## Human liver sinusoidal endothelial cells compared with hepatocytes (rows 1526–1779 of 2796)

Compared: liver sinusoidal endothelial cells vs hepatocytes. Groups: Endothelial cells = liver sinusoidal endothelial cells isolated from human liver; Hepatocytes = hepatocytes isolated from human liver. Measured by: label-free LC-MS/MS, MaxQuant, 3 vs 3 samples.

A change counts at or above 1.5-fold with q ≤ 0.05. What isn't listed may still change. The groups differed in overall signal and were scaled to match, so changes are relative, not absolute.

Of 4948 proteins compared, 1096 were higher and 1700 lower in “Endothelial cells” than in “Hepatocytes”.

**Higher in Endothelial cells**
gene name,protein name,fold change,replicates agreeing
USP8,Ubiquitin carboxyl-terminal hydrolase 8,4.3x,3/3
COG8,Conserved oligomeric Golgi complex subunit 8,4.3x,3/3
ZNF512,Zinc finger protein 512,4.3x,3/3
MSN,Moesin,4.3x,3/3
PCF11,Pre-mRNA cleavage complex 2 protein Pcf11,4.3x,3/3
FTO,Alpha-ketoglutarate-dependent dioxygenase FTO,4.3x,3/3
PCID2,PCI domain-containing protein 2,4.3x,3/3
SEPTIN11,Septin-11,4.3x,3/3
ADAM10,Disintegrin and metalloproteinase domain-containing protein 10,4.3x,3/3
SCAF8,SR-related and CTD-associated factor 8,4.3x,3/3
PFDN6,Prefoldin subunit 6,4.3x,3/3
PRKAR1A,cAMP-dependent protein kinase type I-alpha regulatory subunit,4.3x,3/3
A0A0B4J2E5,,4.2x,3/3
RHOC,Rho-related GTP-binding protein RhoC,4.2x,3/3
VAT1,Synaptic vesicle membrane protein VAT-1 homolog,4.2x,3/3
MAPKAPK2,MAP kinase-activated protein kinase 2,4.2x,3/3
SEPTIN10,Septin-10,4.2x,3/3
VPS28,Vacuolar protein sorting-associated protein 28 homolog,4.2x,3/3
COPS7A,COP9 signalosome complex subunit 7a,4.2x,3/3
BZW2,eIF5-mimic protein 1,4.2x,3/3
SYNE3,Nesprin-3,4.2x,3/3
HSPBP1,Hsp70-binding protein 1,4.2x,3/3
DIP2B,Disco-interacting protein 2 homolog B,4.2x,3/3
HLA-C,"HLA class I histocompatibility antigen, C alpha chain",4.2x,3/3
ADSL,Adenylosuccinate lyase,4.2x,3/3
WDR77,Methylosome protein WDR77,4.2x,3/3
EFL1,Elongation factor-like GTPase 1,4.1x,3/3
DCTN1,Dynactin subunit 1,4.1x,3/3
WASHC2A,WASH complex subunit 2A,4.1x,3/3
GNS,N-acetylglucosamine-6-sulfatase,4.1x,3/3
EPS15L1,Epidermal growth factor receptor substrate 15-like 1,4.1x,3/3
PIGS,GPI-anchor transamidase component PIGS,4.1x,3/3
UVRAG,UV radiation resistance-associated gene protein,4.1x,3/3
GLS,"Glutaminase kidney isoform, mitochondrial",4.1x,3/3
CIC,Protein capicua homolog,4.1x,3/3
PHIP,PH-interacting protein,4.1x,3/3
DSTN,Destrin,4.1x,3/3
SLC25A33,Solute carrier family 25 member 33,4.1x,3/3
POLR1B,DNA-directed RNA polymerase I subunit RPA2,4.1x,3/3
TCF25,Ribosome quality control complex subunit TCF25,4.1x,3/3
YARS1,"Tyrosine--tRNA ligase, cytoplasmic",4.1x,3/3
CDC23,Cell division cycle protein 23 homolog,4.1x,3/3
RBFOX2,RNA binding protein fox-1 homolog 2,4.1x,3/3
TPT1,Translationally-controlled tumor protein,4.1x,3/3
MRPL20,Large ribosomal subunit protein bL20m,4x,3/3
IFIT5,Interferon-induced protein with tetratricopeptide repeats 5,4x,3/3
CFL1,Cofilin-1,4x,3/3
YLPM1,YLP motif-containing protein 1,4x,3/3
CKAP5,Cytoskeleton-associated protein 5,4x,3/3
CYFIP1,Cytoplasmic FMR1-interacting protein 1,4x,3/3
MYO1C,Unconventional myosin-Ic,4x,3/3
METTL1,tRNA (guanine-N(7)-)-methyltransferase,4x,3/3
ATP6V1D,V-type proton ATPase subunit D,4x,3/3
AP3B1,AP-3 complex subunit beta-1,4x,3/3
COLGALT1,Procollagen galactosyltransferase 1,4x,3/3
RBM34,RNA-binding protein 34,4x,3/3
GEMIN5,Gem-associated protein 5,4x,3/3
GLG1,Golgi apparatus protein 1,4x,3/3
PANK4,4'-phosphopantetheine phosphatase,4x,3/3
PRPF38B,Pre-mRNA-splicing factor 38B,4x,3/3
NEDD4,E3 ubiquitin-protein ligase NEDD4,3.9x,3/3
ATP6V0A2,V-type proton ATPase 116 kDa subunit a 2,3.9x,3/3
MAT2A,S-adenosylmethionine synthase isoform type-2,3.9x,3/3
ROCK1,Rho-associated protein kinase 1,3.9x,3/3
STIP1,Stress-induced-phosphoprotein 1,3.9x,3/3
SNTB2,Beta-2-syntrophin,3.9x,3/3
RBM12,RNA-binding protein 12,3.9x,3/3
STK24,Serine/threonine-protein kinase 24,3.9x,3/3
PTPN1,Tyrosine-protein phosphatase non-receptor type 1,3.9x,3/3
CXorf38,Uncharacterized protein CXorf38,3.9x,3/3
WDR5,WD repeat-containing protein 5,3.9x,3/3
BAZ1B,Tyrosine-protein kinase BAZ1B,3.9x,3/3
FUBP1,Far upstream element-binding protein 1,3.9x,3/3
RUVBL1,RuvB-like 1,3.9x,3/3
MPRIP,Myosin phosphatase Rho-interacting protein,3.9x,3/3
NPC1,NPC intracellular cholesterol transporter 1,3.9x,3/3
PSPC1,Paraspeckle component 1,3.9x,3/3
EEF1E1,Eukaryotic translation elongation factor 1 epsilon-1,3.9x,3/3
TRAPPC6B,Trafficking protein particle complex subunit 6B,3.9x,3/3
TIAL1,Nucleolysin TIAR,3.9x,3/3
AHCTF1,Protein ELYS,3.9x,3/3
PPP2R2A,Serine/threonine-protein phosphatase 2A 55 kDa regulatory subunit B alpha isoform,3.9x,3/3
HDAC2,Histone deacetylase 2,3.8x,3/3
YWHAZ,14-3-3 protein zeta/delta,3.8x,3/3
DDX42,ATP-dependent RNA helicase DDX42,3.8x,3/3
NACA,"Nascent polypeptide-associated complex subunit alpha, muscle-specific form",3.8x,3/3
FKBP5,Peptidyl-prolyl cis-trans isomerase FKBP5,3.8x,3/3
MCM3AP,Germinal-center associated nuclear protein,3.8x,3/3
HLA-A,"HLA class I histocompatibility antigen, A alpha chain",3.8x,3/3
SNX1,Sorting nexin-1,3.8x,3/3
EBNA1BP2,Probable rRNA-processing protein EBP2,3.8x,3/3
WDR43,WD repeat-containing protein 43,3.8x,3/3
LENG1,Leukocyte receptor cluster member 1,3.8x,3/3
QKI,KH domain-containing RNA-binding protein QKI,3.8x,3/3
COL6A1,Collagen alpha-1(VI) chain,3.8x,3/3
YWHAH,14-3-3 protein eta,3.8x,3/3
PARVA,Alpha-parvin,3.8x,3/3
ABCC4,ATP-binding cassette sub-family C member 4,3.8x,3/3
FERMT2,Fermitin family homolog 2,3.8x,3/3
POM121,Nuclear envelope pore membrane protein POM 121,3.8x,3/3
UBAP2L,Ubiquitin-associated protein 2-like,3.8x,3/3
CTR9,RNA polymerase-associated protein CTR9 homolog,3.8x,3/3
LIMA1,LIM domain and actin-binding protein 1,3.8x,3/3
GPS1,COP9 signalosome complex subunit 1,3.8x,3/3
WDR26,WD repeat-containing protein 26,3.8x,3/3
TBK1,Serine/threonine-protein kinase TBK1,3.8x,3/3
GTF2H2C/GTF2H2,General transcription factor IIH subunit 2-like protein,3.8x,3/3
AP3M1,AP-3 complex subunit mu-1,3.8x,3/3
DYNC1LI2,Cytoplasmic dynein 1 light intermediate chain 2,3.8x,3/3
PLAA,Phospholipase A-2-activating protein,3.8x,3/3
TUBGCP6,Gamma-tubulin complex component 6,3.7x,3/3
POGLUT2,Protein O-glucosyltransferase 2,3.7x,3/3
NMT2,Glycylpeptide N-tetradecanoyltransferase 2,3.7x,3/3
RHOG,Rho-related GTP-binding protein RhoG,3.7x,3/3
H0YHG0,DnaJ homolog subfamily C member 14,3.7x,3/3
GDI1,Rab GDP dissociation inhibitor alpha,3.7x,3/3
LEMD3,Inner nuclear membrane protein Man1,3.7x,3/3
LMNB2,Lamin-B2,3.7x,3/3
HS2ST1,Heparan sulfate 2-O-sulfotransferase 1,3.7x,3/3
RAB31,Ras-related protein Rab-31,3.7x,3/3
ATP6V1C1,V-type proton ATPase subunit C 1,3.7x,3/3
PPP2CB,Serine/threonine-protein phosphatase 2A catalytic subunit beta isoform,3.7x,3/3
ATP6V1E1,V-type proton ATPase subunit E 1,3.7x,3/3
CAD,Multifunctional protein CAD,3.7x,3/3
RELCH,RAB11-binding protein RELCH,3.7x,3/3
FNTA,Protein farnesyltransferase/geranylgeranyltransferase type-1 subunit alpha,3.7x,3/3
SEPTIN2,Septin-2,3.7x,3/3

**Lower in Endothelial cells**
gene name,protein name,fold change,replicates agreeing
RMDN3,Regulator of microtubule dynamics protein 3,7.9x,3/3
ACAD8,"Isobutyryl-CoA dehydrogenase, mitochondrial",7.9x,3/3
SCO1,"Protein SCO1 homolog, mitochondrial",7.8x,3/3
LMAN1,Protein ERGIC-53,7.8x,3/3
PKP4,Plakophilin-4,7.8x,3/3
ATP5PO,"ATP synthase peripheral stalk subunit OSCP, mitochondrial",7.8x,3/3
MCFD2,Multiple coagulation factor deficiency protein 2,7.8x,3/3
CTBS,Di-N-acetylchitobiase,7.8x,2/2
XYLB,Xylulose kinase,7.8x,3/3
MTHFD1,"C-1-tetrahydrofolate synthase, cytoplasmic",7.7x,3/3
PPP6R2,Serine/threonine-protein phosphatase 6 regulatory subunit 2,7.7x,3/3
OCIAD1,OCIA domain-containing protein 1,7.7x,3/3
PTGR3,Prostaglandin reductase 3,7.7x,3/3
NENF,Neudesin,7.7x,3/3
ABCB6,ATP-binding cassette sub-family B member 6,7.7x,3/3
PDXP,Chronophin,7.7x,3/3
NDUFB10,NADH dehydrogenase [ubiquinone] 1 beta subcomplex subunit 10,7.7x,3/3
BDH2,Dehydrogenase/reductase SDR family member 6,7.7x,3/3
PDZD8,PDZ domain-containing protein 8,7.6x,3/3
TARS2,"Threonine--tRNA ligase, mitochondrial",7.6x,3/3
MLX,Max-like protein X,7.5x,3/3
GK/GK3,Glycerol kinase,7.5x,2/2
STX17,Syntaxin-17,7.5x,2/2
HACD3,Very-long-chain (3R)-3-hydroxyacyl-CoA dehydratase 3,7.5x,3/3
ATP5PD,"ATP synthase peripheral stalk subunit d, mitochondrial",7.5x,3/3
SMIM20,Small integral membrane protein 20,7.5x,3/3
PEX10,Peroxisome biogenesis factor 10,7.5x,3/3
TRAP1,"Heat shock protein 75 kDa, mitochondrial",7.4x,3/3
ATP5PB,"ATP synthase peripheral stalk subunit b, mitochondrial",7.4x,3/3
ARMC10,Armadillo repeat-containing protein 10,7.4x,3/3
AIFM2,Ferroptosis suppressor protein 1,7.4x,3/3
TECR,Very-long-chain enoyl-CoA reductase,7.4x,3/3
COX5A,"Cytochrome c oxidase subunit 5A, mitochondrial",7.4x,3/3
TUBA4A,Tubulin alpha-4A chain,7.4x,3/3
NDUFV1,"NADH dehydrogenase [ubiquinone] flavoprotein 1, mitochondrial",7.4x,3/3
MDH2,"Malate dehydrogenase, mitochondrial",7.3x,3/3
AK2,"Adenylate kinase 2, mitochondrial",7.3x,3/3
SYVN1,E3 ubiquitin-protein ligase synoviolin,7.3x,3/3
LYPLAL1,Lysophospholipase-like protein 1,7.3x,3/3
CBR1,Carbonyl reductase [NADPH] 1,7.3x,3/3
FURIN,Furin,7.3x,3/3
UQCRQ,Cytochrome b-c1 complex subunit 8,7.3x,3/3
TXNDC11,Thioredoxin domain-containing protein 11,7.3x,3/3
COX6A1,"Cytochrome c oxidase subunit 6A1, mitochondrial",7.3x,3/3
DHODH,"Dihydroorotate dehydrogenase (quinone), mitochondrial",7.3x,3/3
APMAP,Adipocyte plasma membrane-associated protein,7.2x,3/3
APRT,Adenine phosphoribosyltransferase,7.2x,3/3
ATP5F1B,"ATP synthase F(1) complex subunit beta, mitochondrial",7.2x,3/3
DGAT1,Diacylglycerol O-acyltransferase 1,7.2x,3/3
COX6C,Cytochrome c oxidase subunit 6C,7.1x,3/3
SLC25A17,Peroxisomal membrane protein PMP34,7.1x,3/3
LMBRD2,G-protein coupled receptor-associated protein LMBRD2,7.1x,3/3
NDUFB4,NADH dehydrogenase [ubiquinone] 1 beta subcomplex subunit 4,7.1x,3/3
APOO,MICOS complex subunit MIC26,7.1x,2/2
GALE,UDP-glucose 4-epimerase,7x,3/3
KCTD21,BTB/POZ domain-containing protein KCTD21,7x,3/3
HSPD1,"60 kDa heat shock protein, mitochondrial",7x,3/3
NDUFS1,"NADH-ubiquinone oxidoreductase 75 kDa subunit, mitochondrial",7x,3/3
SAR1B,Small COPII coat GTPase SAR1B,7x,3/3
MIOS,GATOR2 complex protein MIOS,7x,3/3
TOMM70,Mitochondrial import receptor subunit TOM70,6.9x,3/3
HSPE1,"10 kDa heat shock protein, mitochondrial",6.9x,3/3
MAN1A1,"Mannosyl-oligosaccharide 1,2-alpha-mannosidase IA",6.9x,3/3
TTC39B,Tetratricopeptide repeat protein 39B,6.9x,3/3
HSD17B12,Very-long-chain 3-oxoacyl-CoA reductase,6.9x,3/3
GPR89A/GPR89B,Golgi pH regulator A,6.9x,3/3
ABLIM3,Actin-binding LIM protein 3,6.9x,3/3
MTMR10,Myotubularin-related protein 10,6.8x,3/3
SIGMAR1,Sigma non-opioid intracellular receptor 1,6.8x,3/3
DNPH1,5-hydroxymethyl-dUMP N-hydrolase,6.8x,3/3
TFB2M,"Dimethyladenosine transferase 2, mitochondrial",6.8x,3/3
SPG7,Mitochondrial inner membrane m-AAA protease component paraplegin,6.8x,3/3
COX4I1,"Cytochrome c oxidase subunit 4 isoform 1, mitochondrial",6.8x,3/3
EHBP1,EH domain-binding protein 1,6.8x,3/3
UQCRFS1/UQCRFS1P1,"Cytochrome b-c1 complex subunit Rieske, mitochondrial",6.8x,3/3
SLC66A2,Solute carrier family 66 member 2,6.8x,2/2
PARL,"Presenilin-associated rhomboid-like protein, mitochondrial",6.8x,3/3
ETHE1,"Persulfide dioxygenase ETHE1, mitochondrial",6.7x,3/3
CRADD,Death domain-containing protein CRADD,6.7x,3/3
NDUFA4,Cytochrome c oxidase subunit NDUFA4,6.7x,3/3
PGRMC2,Membrane-associated progesterone receptor component 2,6.7x,3/3
NIPSNAP3A,Protein NipSnap homolog 3A,6.7x,3/3
LNPK,Endoplasmic reticulum junction formation protein lunapark,6.7x,3/3
ALG2,"Alpha-1,3/1,6-mannosyltransferase ALG2",6.7x,3/3
MT-CO3,Cytochrome c oxidase subunit 3,6.7x,3/3
FAHD1,"Oxaloacetate tautomerase FAHD1, mitochondrial",6.7x,3/3
COX7C,"Cytochrome c oxidase subunit 7C, mitochondrial",6.7x,3/3
DBI,Acyl-CoA-binding protein,6.7x,3/3
NDUFA6,NADH dehydrogenase [ubiquinone] 1 alpha subcomplex subunit 6,6.7x,3/3
POLDIP2,Polymerase delta-interacting protein 2,6.6x,3/3
HDHD5,Haloacid dehalogenase-like hydrolase domain-containing 5,6.6x,3/3
PMVK,Phosphomevalonate kinase,6.6x,3/3
TOE1,Target of EGR1 protein 1,6.5x,3/3
HSPE1-MOB4,"10 kDa heat shock protein, mitochondrial",6.5x,3/3
CNPY2,Protein canopy homolog 2,6.5x,3/3
SYNJ2BP,Synaptojanin-2-binding protein,6.5x,3/3
NME3,Nucleoside diphosphate kinase 3,6.5x,3/3
IARS2,"Isoleucine--tRNA ligase, mitochondrial",6.5x,3/3
TPP1,Tripeptidyl-peptidase 1,6.4x,3/3
NDUFS2,"NADH dehydrogenase [ubiquinone] iron-sulfur protein 2, mitochondrial",6.4x,3/3
GLRX5,"Glutaredoxin-related protein 5, mitochondrial",6.4x,3/3
ATG2A,Autophagy-related protein 2 homolog A,6.4x,3/3
RREB1,Ras-responsive element-binding protein 1,6.4x,3/3
MRM3,"rRNA methyltransferase 3, mitochondrial",6.4x,3/3
DPYD,Dihydropyrimidine dehydrogenase [NADP(+)],6.3x,3/3
TMBIM6,Bax inhibitor 1,6.3x,3/3
ATP5ME,"ATP synthase F(0) complex subunit e, mitochondrial",6.3x,3/3
LMAN2,Vesicular integral-membrane protein VIP36,6.3x,3/3
MACROD1,ADP-ribose glycohydrolase MACROD1,6.3x,3/3
ATP5MF,"ATP synthase F(0) complex subunit f, mitochondrial",6.3x,3/3
TMED5,Transmembrane emp24 domain-containing protein 5,6.3x,3/3
ERLIN2,Erlin-2,6.3x,3/3
VKORC1,Vitamin K epoxide reductase complex subunit 1,6.3x,2/2
COX8A,"Cytochrome c oxidase subunit 8A, mitochondrial",6.3x,3/3
ATPAF1,ATP synthase mitochondrial F1 complex assembly factor 1,6.3x,3/3
VARS2,"Valine--tRNA ligase, mitochondrial",6.3x,3/3
ADH5,Alcohol dehydrogenase class-3,6.2x,3/3
ALG11,"GDP-Man:Man(3)GlcNAc(2)-PP-Dol alpha-1,2-mannosyltransferase",6.2x,3/3
ERGIC1,Endoplasmic reticulum-Golgi intermediate compartment protein 1,6.2x,3/3
CCDC85C,Coiled-coil domain-containing protein 85C,6.2x,2/2
DLST,"Dihydrolipoyllysine-residue succinyltransferase component of 2-oxoglutarate dehydrogenase complex, mitochondrial",6.2x,3/3
DAG1,Dystroglycan 1,6.1x,2/2
TMEM70,"Transmembrane protein 70, mitochondrial",6.1x,3/3
DHRSX,Polyprenol dehydrogenase,6.1x,3/3
TIMM17B,Mitochondrial import inner membrane translocase subunit Tim17-B,6.1x,3/3
CBR3,Carbonyl reductase [NADPH] 3,6.1x,3/3
MYH14,Myosin-14,6.1x,3/3